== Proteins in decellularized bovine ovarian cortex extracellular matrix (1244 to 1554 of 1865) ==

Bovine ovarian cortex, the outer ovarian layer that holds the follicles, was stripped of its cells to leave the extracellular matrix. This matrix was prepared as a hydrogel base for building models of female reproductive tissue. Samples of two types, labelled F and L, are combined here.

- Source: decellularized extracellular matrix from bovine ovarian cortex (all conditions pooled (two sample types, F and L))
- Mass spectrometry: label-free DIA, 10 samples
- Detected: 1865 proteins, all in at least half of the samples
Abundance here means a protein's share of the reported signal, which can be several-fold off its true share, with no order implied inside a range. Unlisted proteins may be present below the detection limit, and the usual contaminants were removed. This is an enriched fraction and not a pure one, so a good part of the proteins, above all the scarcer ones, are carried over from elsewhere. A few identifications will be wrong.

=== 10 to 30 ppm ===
Gene name	Protein name
A0A3Q1LWR2	Dystrophin
A0A6B9SBP7	Ig heavy chain variable region
A0A6B9SDY7	Ig lamda chain variable region
A0A6B9SEF7	Ig lamda chain variable region
A6QM09	Ig-like domain-containing protein
AASDHPPT	4'-phosphopantetheinyl transferase
ABHD11	sn-1-specific diacylglycerol lipase ABHD11
ABHD14B	Putative protein-lysine deacylase ABHD14B
ABI2	Abl interactor 2
ACOT9	Acyl-coenzyme A thioesterase 9, mitochondrial
ADH5	Alcohol dehydrogenase class-3
AFG3L2	Mitochondrial inner membrane m-AAA protease component AFG3L2
AGT	Angiotensinogen
AHSA1	AHA1, activator of heat shock 90kDa protein ATPase homolog 1 (Yeast)
AIMP1	Aminoacyl tRNA synthetase complex interacting multifunctional protein 1
AK4	Adenylate kinase 4, mitochondrial
ALDH7A1	Alpha-aminoadipic semialdehyde dehydrogenase
ANGPTL6	Angiopoietin like 6
AP3M1	AP-3 complex subunit mu-1
APMAP	Adipocyte plasma membrane-associated protein
APOA2	Apolipoprotein A-II
APOC3	Apolipoprotein C-III
ARL8B	ADP-ribosylation factor-like protein 8B
ARMC10	Armadillo repeat containing 10
ASH2L	ASH2 like, histone lysine methyltransferase complex subunit
ATP2B4	Plasma membrane calcium-transporting ATPase 4
ATP5MF	ATP synthase F(0) complex subunit f, mitochondrial
ATP5PB	ATP synthase peripheral stalk subunit b, mitochondrial
BCKDHB	2-oxoisovalerate dehydrogenase subunit beta, mitochondrial
BIN1	Bridging integrator 1
BLOC1S2	Biosis of lysosomal organelles complex 1 subunit 2
BLVRA	Biliverdin reductase A
BLVRB	Flavin reductase (NADPH)
BoLA	MHC class I antigen
BORCS7	BLOC-1-related complex subunit 7
BSG	Basigin
C1QTNF5	C1QTNF5 protein
C1QTNF7	Adiponectin G
CA3	Carbonic anhydrase 3
CARHSP1	Calcium regulated heat stable protein 1
CASK	Calcium/calmodulin dependent serine protein kinase
CBS	Cystathionine beta-synthase
CBX1	Chromobox 1
CBX3	CBX3 protein
CCDC25	Coiled-coil domain-containing protein 25
CDC42BPB	Non-specific serine/threonine protein kinase
CDC42EP4	CDC42 effector protein (Rho GTPase binding) 4
CDKN2AIPNL	CDKN2AIP N-terminal-like protein
CDR2L	Cerebellar deration related protein 2 like
CELF1	CUGBP Elav-like family member 1
CELF2	CUGBP Elav-like family member 2
CHID1	Chitinase domain-containing protein 1
CHMP1A	Charged multivesicular body protein 1a
CMAS	N-acylneuraminate cytidylyltransferase
CNDP2	Cytosolic non-specific dipeptidase
CNP	2',3'-cyclic-nucleotide 3'-phosphodiesterase
COCH	Cochlin
COLEC12	Collectin-12
COLGALT1	Procollagen galactosyltransferase 1
COPB1	Coatomer subunit beta
CPOX	Coproporphyrinogen oxidase
CS	Citrate synthase, mitochondrial
CSDE1	Cold shock domain containing E1
CSNK2A1	Casein kinase II subunit alpha
CYC1	Cytochrome c1, heme protein, mitochondrial
CZIB	CXXC motif containing zinc binding protein
DCTN5	DCTN5 protein
DDX23	RNA helicase
DEK	DEK protein
DMD	Uncharacterized protein
DNM1L	Dynamin-1-like protein
DNM2	Dynamin-2
DYNLRB1	Dynein light chain roadblock-type 1
DYNLT1	Dynein light chain Tctex-type 1
DYNLT3	Dynein light chain Tctex-type 3
EDF1	Endothelial differentiation-related factor 1
EEA1	Early endosome antigen 1
EFTUD2	116 kDa U5 small nuclear ribonucleoprotein component
EGFLAM	Pikachurin
EIF2S3	Eukaryotic translation initiation factor 2 subunit 3
EIF3J	Eukaryotic translation initiation factor 3 subunit J
EIF4E	Eukaryotic translation initiation factor 4E
EIF5	Eukaryotic translation initiation factor 5
ELP6	Elongator complex protein 6
EPRS1	Glutamyl-prolyl-tRNA synthetase 1
ERP29	Endoplasmic reticulum resident protein 29
ESYT1	Extended synaptotagmin 1
ESYT2	Extended synaptotagmin 2
ETF1	Eukaryotic peptide chain release factor subunit 1
EXOSC2	Exosome complex component RRP4
EXOSC4	Exosome complex component RRP41
EXOSC8	Exosome complex component RRP43
F13B	Coagulation factor XIII B chain
F9	Coagulation factor IX
FAM114A1	Protein FAM114A2
FAM98C	Family with sequence similarity 98 member C
FBLN2	Fibulin 2
FMR1	Synaptic functional regulator FMR1
FNTB	Protein farnesyltransferase subunit beta
GALT	UDP-glucose--hexose-1-phosphate uridylyltransferase
GDI2	Rab GDP dissociation inhibitor beta
GIT1	GIT ArfGAP 1
GLO1	Lactoylglutathione lyase
GLRX5	GLRX5 protein
GLYR1	Cytokine-like nuclear factor N-PAC
GMDS	GDP-D-mannose dehydratase
GMPS	Glutamine amidotransferase
GSPT1	GSPT1 protein
GSTM1	Glutathione S-transferase Mu 1
GUSB	Beta-glucuronidase
GYS1	Glycogen [starch] synthase, muscle
H1-12	H1.12 linker histone, cluster member
H2BC8	Histone H2B
HDAC2	Histone deacetylase 2
HDAC3	Histone deacetylase 3
HMCN1	Hemicentin 1
HNRNPAB	Heteroous nuclear ribonucleoprotein A/B
IDH3A	Isocitrate dehydrogenase [NAD] subunit alpha, mitochondrial
IDH3B	Isocitrate dehydrogenase [NAD] subunit beta, mitochondrial
IGFALS	Insulin-like growth factor binding protein, acid labile subunit
IRF2BP1	Uncharacterized protein
ISOC1	Isochorismatase domain-containing protein 1
ITGA6	Integrin subunit alpha 6
ITGAV	Integrin alpha-V
JPT2	Jupiter microtubule associated homolog 2
KIF13B	Kinesin family member 13B
KLC2	Kinesin light chain
KTN1	Kinectin 1
LAMA2	Laminin subunit alpha 2
LAMC3	Laminin subunit gamma 3
LCP1	Lymphocyte cytosolic protein 1
LDHA	L-lactate dehydrogenase A chain
LMOD1	LMOD1 protein
LOC504565	RING-type E3 ubiquitin transferase
LOC504773	C-C motif chemokine
LOC786948	Peptidase S1 domain-containing protein
LPL	Lipoprotein lipase
LRPAP1	LDL receptor related protein associated protein 1
LRRC40	Leucine rich repeat containing 40
MACF1	Microtubule actin crosslinking factor 1
MAD1L1	MAD1L1 protein
MAOA	Amine oxidase [flavin-containing] A
MAP1A	Microtubule associated protein 1A
MAP3K7	Mitogen-activated protein kinase kinase kinase 7
MAPK14	Mitogen-activated protein kinase
MAT2A	S-adenosylmethionine synthase
MBD1	Methyl-CpG binding domain protein 1
MCAM	Melanoma cell adhesion molecule
MCCC1	Methylcrotonoyl-CoA carboxylase 1
MCM4	DNA replication licensing factor MCM4
MCM5	DNA replication licensing factor MCM5
MCM6	DNA replication licensing factor MCM6
MCM7	DNA replication licensing factor MCM7
MKRN2	Probable E3 ubiquitin-protein ligase makorin-2
MLEC	MLEC protein
MMRN2	Multimerin 2
MT-CO2	Cytochrome c oxidase subunit 2
MTA2	Metastasis associated 1 family member 2
MYOF	Myoferlin
NAA10	N-alpha-acetyltransferase 10
NANS	N-acetylneuraminate synthase
NASP	Nuclear autoantigenic sperm protein
NDUFV3	Complex I-9kD
NEK7	NIMA related kinase 7
NIBAN1	Niban apoptosis regulator 1
NIBAN2	Niban apoptosis regulator 2
NIPSNAP3A	Nipsnap homolog 3A
NKIRAS2	NFKB inhibitor interacting Ras-like 2
NRAS	NRAS protein
NRBP1	Nuclear receptor binding protein 1
NUDT3	Diphosphoinositol polyphosphate phosphohydrolase 1
NUP155	Nucleoporin 155
NUP37	Nucleoporin 37
OPA1	Dynamin-like 120 kDa protein, mitochondrial
P3H4	Prolyl 3-hydroxylase family member 4 (inactive)
P4HA2	Procollagen-proline 4-dioxygenase
PABPC4	Polyadenylate-binding protein
PACSIN2	Protein kinase C and casein kinase substrate in neurons 2
PAK2	Non-specific serine/threonine protein kinase
PALS2	Membrane palmitoylated protein 6
PARVA	Parvin alpha
PBXIP1	Pre-B-cell leukemia transcription factor-interacting protein 1
PCBD2	4a-hydroxytetrahydrobiopterin dehydratase
PCYT2	Ethanolamine-phosphate cytidylyltransferase
PDCD5	Programmed cell death protein 5
PELO	Protein pelota homolog
PEPD	Peptidase D
PEX5	Peroxisomal targeting signal 1 receptor
PFKM	ATP-dependent 6-phosphofructokinase, muscle type
PGD	6-phosphogluconate dehydrogenase, decarboxylating
PGLS	6-phosphogluconolactonase
PGLYRP1	Peptidoglycan recognition protein 1
PGRMC2	PGRMC2 protein
PHB2	Prohibitin-2
PHF2	PHD finger protein 2
PHPT1	14 kDa phosphohistidine phosphatase
PIP4K2A	Phosphatidylinositol-5-phosphate 4-kinase type 2 alpha
PIP4K2B	Phosphatidylinositol-5-phosphate 4-kinase type 2 beta
PLCD1	1-phosphatidylinositol 4,5-bisphosphate phosphodiesterase delta-1
PLCG1	1-phosphatidylinositol 4,5-bisphosphate phosphodiesterase gamma-1
PLD3	5'-3' exonuclease PLD3
PLIN3	Perilipin
PLOD1	Procollagen-lysine,2-oxoglutarate 5-dioxygenase 1
PLOD3	Procollagen-lysine 5-dioxygenase
PPIL3	Peptidyl-prolyl cis-trans isomerase
PPP1CA	Serine/threonine-protein phosphatase PP1-alpha catalytic subunit
PPP2CA	Serine/threonine-protein phosphatase 2A catalytic subunit alpha isoform
PPP3CA	Protein phosphatase 3 catalytic subunit alpha
PPP6C	Serine/threonine-protein phosphatase
PRPF40A	Pre-mRNA processing factor 40 homolog A
PSMB2	Proteasome subunit beta type-2
PSMB5	Proteasome subunit beta type-5
PSMB9	Proteasome subunit beta type-9
PSMD13	26S proteasome non-ATPase regulatory subunit 13
PSMD2	26S proteasome non-ATPase regulatory subunit 2
PSMD4	26S proteasome non-ATPase regulatory subunit 4
PSMD5	26S proteasome non-ATPase regulatory subunit 5
PSME1	Proteasome activator complex subunit 1
PTER	N-acetyltaurine hydrolase
PTGIS	Prostacyclin synthase
PTGR2	Prostaglandin reductase 2
PXN	Paxillin
PYCR1	Pyrroline-5-carboxylate reductase 1, mitochondrial
RAB10	RAB10 protein
RAB11B	Ras-related protein Rab-11B
RAB31	RAB31, member RAS onco family
RAB7A	Ras-related protein Rab-7a
RABL2B	RAB, member of RAS onco family like 2B
RBMS1	RNA-binding motif, single-stranded-interacting protein 1
RBP1	Retinol-binding protein 1
RCC1	Regulator of chromosome condensation 1
RCN3	Reticulocalbin-3
RO60	Ro60, Y RNA binding protein
RPS10	Small ribosomal subunit protein eS10
RPS11	Small ribosomal subunit protein uS17
RPS15	Small ribosomal subunit protein uS19
RPS29	Small ribosomal subunit protein uS14
RRAD	GTP-binding protein
RRAS2	RAS related 2
S100A13	Protein S100-A13
SAR1A	Small COPII coat GTPase SAR1A
SARS1	Serine--tRNA ligase, cytoplasmic
SART3	SART3 protein
SBDS	Ribosome maturation protein SBDS
SCP2	Sterol carrier protein 2
SCRIB	Scribble planar cell polarity protein
SDCBP	Syntenin
SERPINA1	Alpha-1-antiproteinase
SERPINA10	SERPINA10 protein
SERPINE2	Serpin peptidase inhibitor, clade E (Nexin, plasminogen activator inhibitor type 1), member 2
SF3A3	Splicing factor 3a subunit 3
SFXN3	Sideroflexin-3
SGCD	Sarcoglycan delta
SH3GLB1	Endophilin-B1
SH3GLB2	Endophilin-B2
SHBG	SHBG protein
SKIC8	Superkiller complex protein 8
SMARCB1	SWI/SNF-related matrix-associated actin-dependent regulator of chromatin subfamily B member 1
SMTN	Smoothelin
SMU1	WD40 repeat-containing protein SMU1
SMUG1	Single-strand selective monofunctional uracil DNA glycosylase
SNRPA	U1 small nuclear ribonucleoprotein A
SNRPD1	Small nuclear ribonucleoprotein Sm D1
SNTB1	Syntrophin beta 1
SNX12	Sorting nexin 12
SNX6	Sorting nexin 6
SPARCL1	SPARC like 1
SPATA5	Spermatosis associated 5
SRC	Tyrosine-protein kinase
SRRM2	Serine/arginine repetitive matrix 2
SRRT	Serrate RNA effector molecule homolog
SRSF9	SFRS9 protein
STAT1	Signal transducer and activator of transcription
STRN3	Striatin-3
SUGT1	Protein SGT1 homolog
SYNE3	Spectrin repeat containing nuclear envelope family member 3
SYNPO	Synaptopodin
TCEA1	Transcription elongation factor A protein 1
TCOF1	Treacle ribosome biosis factor 1
TFCP2	Transcription factor CP2
THAP11	THAP domain-containing protein 11
THBS3	Thrombospondin 3
THYN1	Thymocyte nuclear protein 1
TIAL1	TIA1 cytotoxic granule associated RNA binding protein like 1
TIMP2	Metalloproteinase inhibitor 2
TMED9	Transmembrane emp24 domain-containing protein 9
TN-X	Tenascin-X
TNS3	Tensin 3
TOM1L1	Target of myb1 like 1 membrane trafficking protein
TPD52	Tumor protein D52
TRA2B	Transformer-2 protein homolog beta
TRADD	Tumor necrosis factor receptor type 1-associated DEATH domain protein
TRIP10	Thyroid hormone receptor interactor 10
TRMT61A	tRNA (adenine(58)-N(1))-methyltransferase catalytic subunit TRMT61A
TTC1	Tetratricopeptide repeat protein 1
TTLL12	Tubulin tyrosine ligase like 12
UAP1L1	UDP-N-acetylglucosamine pyrophosphorylase 1 like 1
UBA2	SUMO-activating enzyme subunit 2
UCK1	Uridine-cytidine kinase 1
UFD1	Ubiquitin recognition factor in ER associated degradation 1
USF2	Upstream transcription factor 2, c-fos interacting
USP5	Ubiquitin carboxyl-terminal hydrolase
VPS28	Vacuolar protein sorting-associated protein 28 homolog
VPS29	Vacuolar protein sorting-associated protein 29
VPS36	Vacuolar protein-sorting-associated protein 36
WDR12	Ribosome biogenesis protein WDR12
WNT6	Protein Wnt
WRNIP1	WRN helicase interacting protein 1
XPNPEP3	X-prolyl aminopeptidase 3
ZNF207	Zinc finger protein 207
ZNF512	Zinc finger protein 512